**ABCF2, Histone H2B in Canis lupus**

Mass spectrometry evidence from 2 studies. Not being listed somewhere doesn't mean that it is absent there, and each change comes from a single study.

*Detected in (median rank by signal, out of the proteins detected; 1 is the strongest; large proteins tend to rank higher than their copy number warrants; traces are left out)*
* endothelial colony-forming cells  rank 1000 of 7200 (1 study)

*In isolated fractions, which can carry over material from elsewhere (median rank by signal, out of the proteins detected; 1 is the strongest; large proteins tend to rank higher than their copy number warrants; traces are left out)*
* duodenum, mucus  rank 11 of 3300 (1 study)
* ileum, mucus  rank 14 of 3100 (1 study)
* cecum, mucus  rank 20 of 2700 (1 study)
* jejunum, mucus  rank 32 of 3500 (1 study)
* proximal colon, mucus  rank 42 of 3200 (1 study)
* distal colon, mucus  rank 67 of 3600 (1 study)